== Sus scrofa Erythrocyte membrane protein band 4.1 like 4B (EPB41L4B) ==

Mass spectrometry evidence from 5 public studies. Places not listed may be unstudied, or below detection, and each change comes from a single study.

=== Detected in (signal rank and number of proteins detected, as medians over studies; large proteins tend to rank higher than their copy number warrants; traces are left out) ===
stomach fundus  no. 920 of 2400 (1 study)
proximal colon  no. 1900 of 3500 (1 study)
anterior pituitary cells  no. 3900 of 6400 (1 study)
pancreas  no. 4100 of 6900 (1 study)
pancreatic ductal organoids  no. 5700 of 8300 (1 study)

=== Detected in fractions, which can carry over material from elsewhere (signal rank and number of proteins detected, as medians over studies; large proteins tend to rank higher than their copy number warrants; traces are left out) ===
liver, microsomes  no. 400 of 1800 (1 study)